Title: Cytoplasmic linker associated protein 1 (Clasp1) in Rattus norvegicus

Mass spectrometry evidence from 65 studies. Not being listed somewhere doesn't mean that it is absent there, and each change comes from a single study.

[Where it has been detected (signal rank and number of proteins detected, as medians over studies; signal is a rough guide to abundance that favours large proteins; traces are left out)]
- neurointermediate lobe of pituitary [rank 360 of 7400 (2 studies, 250 to 460)]
- heart primordium [rank 910 of 7200 (1 study)]
- primitive heart tube [rank 1000 of 7100 (1 study)]
- cortical neurons [rank 870 of 3300 (2 studies, 830 to 900)]
- spinal cord [rank 1200 of 6700 (2 studies, 920 to 1500)]
- trigeminal ganglion [rank 1100 of 4800 (1 study)]
- frontal cortex [rank 1200 of 5800 (2 studies, 840 to 1600)]
- medial prefrontal cortex [rank 1100 of 4500 (1 study)]
- INS-1 cells [rank 1300 of 5000 (1 study)]
- INS-1E cells [rank 1600 of 6300 (2 studies, 1200 to 1900)]
- oligodendrocyte precursor cells [rank 1200 of 3400 (1 study)]
- cardiomyocytes [rank 1300 of 4000 (3 studies, 800 to 2400)]
- spermatocytes [rank 1300 of 4300 (1 study)]
- spermatids [rank 1400 of 4200 (1 study)]
- right ventricle [rank 1600 of 5300 (1 study)]
- medial amygdala [rank 1500 of 4500 (1 study)]
- RCS cells [rank 1300 of 3400 (1 study)]
- left ventricle [rank 1700 of 5400 (1 study)]
- PC12 cells [rank 1400 of 3600 (1 study)]
- prostate [rank 1400 of 3900 (1 study)]
- hippocampus [rank 1600 of 4600 (8 studies, middle half 950 to 2400)]
- left atrium [rank 1800 of 5600 (1 study)]
- right atrium [rank 1900 of 5700 (1 study)]
- nucleus accumbens [rank 2000 of 5900 (2 studies, 1200 to 2700)]
- astrocytes [rank 1600 of 3700 (1 study)]
- heart left ventricle [rank 1600 of 3300 (4 studies, 950 to 2600)]
- Sertoli cells [rank 1900 of 4400 (1 study)]
- brain [rank 1700 of 3600 (4 studies, 1500 to 1800)]
- cerebellar white matter [rank 2100 of 4900 (1 study)]
- cultured neuronal cells [rank 2400 of 6300 (1 study)]
- cardiac fibroblasts [rank 1700 of 2800 (1 study)]
- cardiomyocyte-neuron co-culture [rank 1600 of 2500 (1 study)]
- heart [rank 2200 of 4500 (6 studies, 680 to 2500)]
- neocortex [rank 1900 of 3300 (1 study)]
- R28 cells [rank 2200 of 4200 (1 study)]
- cerebellum molecular layer [rank 2500 of 5100 (1 study)]
- testis [rank 2500 of 4400 (2 studies, 2000 to 3000)]
- skeletal muscle [rank 2200 of 3400 (1 study)]
- thymus [rank 2500 of 3800 (1 study)]
- atrial cardiomyocytes [rank 2900 of 4400 (1 study)]
- liver [rank 3300 of 5600 (2 studies, 2800 to 3900)]
- NR8383 cells [rank 3900 of 6000 (1 study)]
- bone marrow mesenchymal stromal cells [rank 4800 of 7300 (1 study)]

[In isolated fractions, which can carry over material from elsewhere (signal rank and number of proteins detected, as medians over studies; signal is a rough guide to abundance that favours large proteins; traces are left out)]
- INS-1E cells, membranes [rank 950 of 9300 (1 study)]
- frontal cortex, synaptosomes [rank 900 of 6700 (1 study)]
- right ventricle, mitochondria [rank 720 of 2500 (1 study)]
- INS-1E cells, nucleus [rank 1500 of 9300 (1 study)]
- L6 myoblasts, membranes [rank 1600 of 6200 (1 study)]

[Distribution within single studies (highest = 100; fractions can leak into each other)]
- fractions of INS-1E cells: membranes 100, nucleus 76, whole 46, cytoplasm 9

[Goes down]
- angiotumoroid (tumor cells plus microvascular fragments) vs microvascular fragment spheroid — angiotumoroids of primary rat breast tumor cells co-cultured with adipose-derived microvascular fragments in low-attachment culture vs spheroids of rat adipose-derived microvascular fragments grown in low-attachment culture — 1.6x (n=4)
- Tbx18 transduction vs GFP transduction — neonatal rat ventricular myocytes in culture — 1.4x (n=5)

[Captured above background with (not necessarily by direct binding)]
- wild-type 14-3-3 pull-down vs K49E mutant 14-3-3 pull-down, both with vehicle — GST-14-3-3 epsilon pull-downs from cortical neuron lysate of embryonic rats — 5.4x (n=3)

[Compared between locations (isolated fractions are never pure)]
- synaptic vesicle fraction vs synaptosome fraction — Rattus norvegicus brain — 5.4x lower (n=3)
- cardiac fibroblasts vs cardiomyocytes — Rattus norvegicus — 2x lower (n=3)
- defect callus with scaffold vs contralateral bone, non-diabetic rats, 21 days — femoral bone tissue of rats — 1.9x lower (n=4)
- cytoplasm vs total lysate — Rattus norvegicus INS-1E cells — 6.4x lower (n=3)
- membrane fraction vs total lysate — Rattus norvegicus INS-1E cells — 1.8x higher (n=3)
- nucleus vs total lysate — Rattus norvegicus INS-1E cells — 1.5x higher (n=3)
- leg muscle vs kidney — Rattus norvegicus — 5x higher (n=4)

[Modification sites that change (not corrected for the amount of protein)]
- S1050 phosphorylation (A0A0G2JTD7): hyperosmotic stress vs untreated — differentiated rat L6 myotubes — 1.6x lower (n=3)
- S541 phosphorylation (A0A0G2JTD7): DNP vs untreated — differentiated rat L6 myotubes — 3.9x higher (n=4)
- S541 phosphorylation (A0A0G2JTD7): aripiprazole vs untreated — differentiated rat L6 myotubes — 5.4x higher (n=4)
- S544 phosphorylation (A0A0G2JTD7): DNP vs untreated — differentiated rat L6 myotubes — 4x higher (n=4)
- S544 phosphorylation (A0A0G2JTD7): aripiprazole vs untreated — differentiated rat L6 myotubes — 5.4x higher (n=4)
- S544 phosphorylation (A0A0G2JTD7): AICAR and A-769662 vs untreated — differentiated rat L6 myotubes — 2.2x higher (n=3)
- S558 phosphorylation (A0A0G2JTD7): hyperosmotic stress vs untreated — differentiated rat L6 myotubes — 1.9x lower (n=3)
- S584 phosphorylation (A0A0G2JTD7): hyperosmotic stress vs untreated — differentiated rat L6 myotubes — 2.8x higher (n=3)
- S645 phosphorylation (A0A0G2JTD7): hyperosmotic stress vs untreated — differentiated rat L6 myotubes — 4.9x lower (n=3)
- T1054 phosphorylation (A0A0G2JTD7): DNP vs untreated — differentiated rat L6 myotubes — 3.2x higher (n=4)
- T1054 phosphorylation (A0A0G2JTD7): aripiprazole vs untreated — differentiated rat L6 myotubes — 3.9x higher (n=4)
- T1054 phosphorylation (A0A0G2JTD7): AICAR and A-769662 vs untreated — differentiated rat L6 myotubes — 1.9x higher (n=3)